C15B12.8 sarcosine oxidasee (formaldehyde-forming), Caenorhabditis elegans

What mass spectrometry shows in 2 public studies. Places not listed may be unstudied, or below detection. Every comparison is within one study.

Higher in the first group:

UV-B (60 mJ/cm2, 6 h) vs mock treatment, in whole L1 larvae of Caenorhabditis elegans (wild type N2): 2.5-fold (n=5)
UV-B (60 mJ/cm2, 6 h) vs mock treatment, in whole L1 larvae of Caenorhabditis elegans lin-52(n771) mutants: 1.8-fold (n=5)
adult day 12 vs adult day 2, both control RNAi, in whole adult Caenorhabditis elegans worms fed E. coli HT115: 4.4-fold (n=5)

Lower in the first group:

tif-1A RNAi vs control RNAi at adult day 12, in whole adult Caenorhabditis elegans worms fed E. coli HT115: 1.7-fold (n=5)
ncl-1 RNAi vs control RNAi at adult day 12, in whole adult Caenorhabditis elegans worms fed E. coli HT115: 2.1-fold (n=5)